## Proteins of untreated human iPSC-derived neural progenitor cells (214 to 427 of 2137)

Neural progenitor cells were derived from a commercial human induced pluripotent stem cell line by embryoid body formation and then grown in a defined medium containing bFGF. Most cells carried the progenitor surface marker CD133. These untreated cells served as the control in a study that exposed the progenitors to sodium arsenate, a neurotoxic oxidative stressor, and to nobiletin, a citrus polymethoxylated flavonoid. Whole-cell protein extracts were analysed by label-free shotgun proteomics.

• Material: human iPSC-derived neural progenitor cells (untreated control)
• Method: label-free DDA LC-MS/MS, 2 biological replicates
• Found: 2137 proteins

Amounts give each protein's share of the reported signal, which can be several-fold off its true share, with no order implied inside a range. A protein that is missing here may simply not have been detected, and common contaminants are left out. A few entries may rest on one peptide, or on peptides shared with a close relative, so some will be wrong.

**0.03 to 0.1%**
• Adenosine kinase (A0A140VJE0)
• Valyl-tRNA synthetase (A0A1U9X9D5)
• 40S ribosomal protein S27a (A0A248RGE3)
• Epididymis secretory sperm binding protein (A0A384MDZ8)
• Cytochrome b-c1 complex subunit Rieske, mitochondrial (A0A384NPX8)
• Malic enzyme (A8K168)
• Mitochondrial-processing peptidase subunit beta (A8K1E9)
• cDNA FLJ78096, highly similar to Homo sapiens actin, alpha, cardiac muscle (ACTC), mRNA (A8K3K1)
• Isoleucyl-tRNA synthetase (A8K5W7)
• Phenylalanyl-tRNA synthetase beta subunit (A8K666)
• cDNA FLJ78677, highly similar to Homo sapiens splicing factor 3b, subunit 3, 130kDa (SF3B3), mRNA (A8K6V3)
• cDNA FLJ77762, highly similar to Homo sapiens cullin-associated and neddylation-dissociated 1 (CAND1), mRNA (A8K8U1)
• cDNA FLJ75444, highly similar to Homo sapiens protein kinase, cAMP-dependent, regulatory, type II, alpha (PRKAR2A), mRNA (A8KAH7)
• 116 kDa U5 small nuclear ribonucleoprotein component (A8KAP3)
• ABCF1
• ACTR3
• ALYREF
• APEH
• ASNS
• cDNA, FLJ92803, highly similar to Homo sapiens hydroxysteroid (17-beta) dehydrogenase 4 (HSD17B4), mRNA (B2R659)
• cDNA, FLJ92825, highly similar to Homo sapiens SAR1a gene homolog 1 (S. cerevisiae) (SARA1), mRNA (B2R679)
• Calcium-activated neutral proteinase 2 (B2RCM3)
• Protein arginine N-methyltransferase 5 (B2RDD7)
• Pumilio homolog 3 (B2RDG4)
• cDNA FLJ12728 fis, clone NT2RP2000040, highly similar to Protein FAM62A (B3KMV5)
• cDNA FLJ38699 fis, clone KIDNE2002168, highly similar to Short chain 3-hydroxyacyl-CoA dehydrogenase, mitochondrial (B3KTT6)
• cDNA FLJ44754 fis, clone BRACE3030748, highly similar to Guanine nucleotide-binding protein G(i), alpha-2 subunit (B3KX51)
• Neurofilament light polypeptide (B3KXJ0)
• cDNA FLJ53704, moderately similar to Nascent polypeptide-associated complex subunit alpha (B4DDI8)
• Dihydrolipoyl dehydrogenase (B4DFL1)
• cDNA FLJ61290, highly similar to Neutral alpha-glucosidase AB (B4DJ30)
• Acetyltransferase component of pyruvate dehydrogenase complex (B4DJX1)
• cDNA FLJ57738, highly similar to Translationally-controlled tumor protein (B4DKJ4)
• Rab GDP dissociation inhibitor (B4DLV7)
• DEAD box protein 5 (B4DN41)
• cDNA FLJ52153, highly similar to Transmembrane emp24 domain-containing protein 2 (B4DP27)
• cDNA FLJ58459, highly similar to RNA-binding region-containing protein 2 (B4DRA0)
• Alpha-1,4 glucan phosphorylase (B4DSD8)
• cDNA FLJ53652, highly similar to Mitochondrial 28S ribosomal protein S27 (B4DT94)
• cDNA FLJ57240, highly similar to Mitochondrial proteins import receptor (B4DZ87)
• Poly [ADP-ribose] polymerase (B4E0E1)
• Cell division control protein 42 homolog (B4E1U9)
• Tubulin alpha chain (B7Z1K5)
• (S)-3-amino-2-methylpropionate transaminase (B7Z1V4)
• Thioredoxin-disulfide reductase (B7Z2S5)
• Actin-depolymerizing factor (B7Z9M9)
• CAMK2D
• CARS1
• CD81
• CDH2
• CIRBP
• DBN1
• DDX3X
• DLG1
• DRIP4
• ECI2
• EEF1D
• eIF3a
• GPD2
• GSN
• GTF2I
• HDLBP
• HEL-S-106
• HNRNPD
• HNRNPUL2-BSCL2
• HNRPA3
• HUWE1
• IARS1
• IDH1
• IQGAP1
• Pyrroline-5-carboxylate reductase (J3KR12)
• LAMB1
• LARS1
• LONP1
• MAP2
• MAT2A
• MRPL1
• MTHFD1L
• MTX2
• MUT
• NAP1L1
• NAT10
• NCAM1
• NDUFS1
• NEFM
• NPEPPS
• NUMA1
• OGDH
• OLA1
• PARK7
• PCBP2
• PCNA
• PDHB
• PEPD
• PNKP
• PODXL
• PRIC295
• O43491 Band 4.1-like protein 2 (ProteinCenter:sp_canonical[101])
• O00505 Importin subunit alpha-4 (ProteinCenter:sp_canonical[109])
• P00558 Phosphoglycerate kinase 1 (ProteinCenter:sp_canonical[117])
• P78527 DNA-dependent protein kinase catalytic subunit (ProteinCenter:sp_canonical[11])
• Q8N766 ER membrane protein complex subunit 1 (ProteinCenter:sp_canonical[122])
• Q15149 Plectin (ProteinCenter:sp_canonical[12])
• P42166 Lamina-associated polypeptide 2, isoform alpha (ProteinCenter:sp_canonical[133])
• Q15365 Poly(rC)-binding protein 1 (ProteinCenter:sp_canonical[136])
• O60701 UDP-glucose 6-dehydrogenase (ProteinCenter:sp_canonical[138])
• Q08945 FACT complex subunit SSRP1 (ProteinCenter:sp_canonical[139])
• O96008 Mitochondrial import receptor subunit TOM40 homolog (ProteinCenter:sp_canonical[142])
• P08240 Signal recognition particle receptor subunit alpha (ProteinCenter:sp_canonical[143])
• P12268 Inosine-5'-monophosphate dehydrogenase 2 (ProteinCenter:sp_canonical[150])
• Q13148 TAR DNA-binding protein 43 (ProteinCenter:sp_canonical[154])
• P26038 Moesin (ProteinCenter:sp_canonical[171])
• P04083 Annexin A1 (ProteinCenter:sp_canonical[178])
• Q15417 Calponin-3 (ProteinCenter:sp_canonical[179])
• P55036 26S proteasome non-ATPase regulatory subunit 4 (ProteinCenter:sp_canonical[180])
• Q10713 Mitochondrial-processing peptidase subunit alpha (ProteinCenter:sp_canonical[186])
• P08559 Pyruvate dehydrogenase E1 component subunit alpha, somatic form, mitochondrial (ProteinCenter:sp_canonical[189])
• Q9BXP5 Serrate RNA effector molecule homolog (ProteinCenter:sp_canonical[192])
• O00629 Importin subunit alpha-3 (ProteinCenter:sp_canonical[221])
• Q9NYU2 UDP-glucose:glycoprotein glucosyltransferase 1 (ProteinCenter:sp_canonical[22])
• O15540 Fatty acid-binding protein, brain (ProteinCenter:sp_canonical[231])
• P09382 Galectin-1 (ProteinCenter:sp_canonical[232])
• Q86UE4 Protein LYRIC (ProteinCenter:sp_canonical[235])
• P23381 Tryptophan--tRNA ligase, cytoplasmic (ProteinCenter:sp_canonical[237])
• O60884 DnaJ homolog subfamily A member 2 (ProteinCenter:sp_canonical[238])
• P51148 Ras-related protein Rab-5C (ProteinCenter:sp_canonical[240])
• P09211 Glutathione S-transferase P (ProteinCenter:sp_canonical[241])
• P23378 Glycine dehydrogenase (decarboxylating), mitochondrial (ProteinCenter:sp_canonical[276])
• P18583 Protein SON (ProteinCenter:sp_canonical[305])
• Q9H9B4 Sideroflexin-1 (ProteinCenter:sp_canonical[307])
• Q6P2Q9 Pre-mRNA-processing-splicing factor 8 (ProteinCenter:sp_canonical[30])
• P28070 Proteasome subunit beta type-4 (ProteinCenter:sp_canonical[317])
• P28066 Proteasome subunit alpha type-5 (ProteinCenter:sp_canonical[318])
• O75937 DnaJ homolog subfamily C member 8 (ProteinCenter:sp_canonical[320])
• O75131 Copine-3 (ProteinCenter:sp_canonical[324])
• P30048 Thioredoxin-dependent peroxide reductase, mitochondrial (ProteinCenter:sp_canonical[346])
• P11717 Cation-independent mannose-6-phosphate receptor (ProteinCenter:sp_canonical[34])
• Q13151 Heterogeneous nuclear ribonucleoprotein A0 (ProteinCenter:sp_canonical[351])
• Q9H6T3 RNA polymerase II-associated protein 3 (ProteinCenter:sp_canonical[352])
• Q09028 Histone-binding protein RBBP4 (ProteinCenter:sp_canonical[353])
• Q14315 Filamin-C (ProteinCenter:sp_canonical[37])
• O76003 Glutaredoxin-3 (ProteinCenter:sp_canonical[444])
• P30040 Endoplasmic reticulum resident protein 29 (ProteinCenter:sp_canonical[445])
• O00422 Histone deacetylase complex subunit SAP18 (ProteinCenter:sp_canonical[447])
• Q96EY7 Pentatricopeptide repeat domain-containing protein 3, mitochondrial (ProteinCenter:sp_canonical[451])
• Q7Z4V5 Hepatoma-derived growth factor-related protein 2 (ProteinCenter:sp_canonical[452])
• P30086 Phosphatidylethanolamine-binding protein 1 (ProteinCenter:sp_canonical[453])
• Q9Y5S9 RNA-binding protein 8A (ProteinCenter:sp_canonical[456])
• P28072 Proteasome subunit beta type-6 (ProteinCenter:sp_canonical[462])
• Q14008 Cytoskeleton-associated protein 5 (ProteinCenter:sp_canonical[47])
• P46087 Probable 28S rRNA (cytosine(4447)-C(5))-methyltransferase (ProteinCenter:sp_canonical[484])
• Q92499 ATP-dependent RNA helicase DDX1 (ProteinCenter:sp_canonical[50])
• Q9BPU6 Dihydropyrimidinase-related protein 5 (ProteinCenter:sp_canonical[54])
• P21964 Catechol O-methyltransferase (ProteinCenter:sp_canonical[578])
• Q13561 Dynactin subunit 2 (ProteinCenter:sp_canonical[579])
• Q13185 Chromobox protein homolog 3 (ProteinCenter:sp_canonical[581])
• P63279 SUMO-conjugating enzyme UBC9 (ProteinCenter:sp_canonical[586])
• O00264 Membrane-associated progesterone receptor component 1 (ProteinCenter:sp_canonical[591])
• Q15121 Astrocytic phosphoprotein PEA-15 (ProteinCenter:sp_canonical[592])
• P30050 60S ribosomal protein L12 (ProteinCenter:sp_canonical[593])
• P31949 Protein S100-A11 (ProteinCenter:sp_canonical[596])
• Q14257 Reticulocalbin-2 (ProteinCenter:sp_canonical[62])
• Q99714 3-hydroxyacyl-CoA dehydrogenase type-2 (ProteinCenter:sp_canonical[67])
• O14980 Exportin-1 (ProteinCenter:sp_canonical[68])
• P21281 V-type proton ATPase subunit B, brain isoform (ProteinCenter:sp_canonical[70])
• P13489 Ribonuclease inhibitor (ProteinCenter:sp_canonical[72])
• P23229 Integrin alpha-6 (ProteinCenter:sp_canonical[75])
• P09104 Gamma-enolase (ProteinCenter:sp_canonical[79])
• P23921 Ribonucleoside-diphosphate reductase large subunit (ProteinCenter:sp_canonical[85])
• P08758 Annexin A5 (ProteinCenter:sp_canonical[87])
• Q15459 Splicing factor 3A subunit 1 (ProteinCenter:sp_canonical[88])
• P27708 CAD protein (ProteinCenter:sp_canonical[8])
• Q13011 Delta(3,5)-Delta(2,4)-dienoyl-CoA isomerase, mitochondrial (ProteinCenter:sp_canonical[90])
• O75533 Splicing factor 3B subunit 1 (ProteinCenter:sp_canonical[91])
• Q92896 Golgi apparatus protein 1 (ProteinCenter:sp_canonical[95])
• P12270 Nucleoprotein TPR (ProteinCenter:sp_canonical[96])
• P00390 Glutathione reductase, mitochondrial (ProteinCenter:sp_canonical[97])
• P27694 Replication protein A 70 kDa DNA-binding subunit (ProteinCenter:sp_canonical[98])
• P38606 V-type proton ATPase catalytic subunit A (ProteinCenter:sp_canonical[99])
• PSMB7
• PSMC3
• PSMD7
• PSMD8
• PYCR1
• Chloride intracellular channel protein (Q53FB0)
• Peptidylprolyl isomerase (Q53GD8)
• Heme oxygenase (biliverdin-producing) (Q53HF1)
• 60S ribosomal protein L4 (Q59GY2)
• Purine nucleoside phosphorylase (Q8N7G1)
• Similar to AFG3 ATPase family gene 3-like 2 (Yeast) (Q8TA92)
• Cytochrome c1, heme protein, mitochondrial (Q8TBT6)
• Protein kinase C inhibitor-2 (Q8WYJ5)
• RAB7A
• RACK1
• RCC1
• RPL17
• RPN1
• RPS15
• SEPTIN11
• SNRPA1
• SPG7
• SRRM1
• SSB
• SSR1
• SUCLG1
• TAGLN2
• TMPO
• TPP2
• U2AF1
• UBXN1
• UQCRC2
• VDAC2
• WBSCR1
• WDR18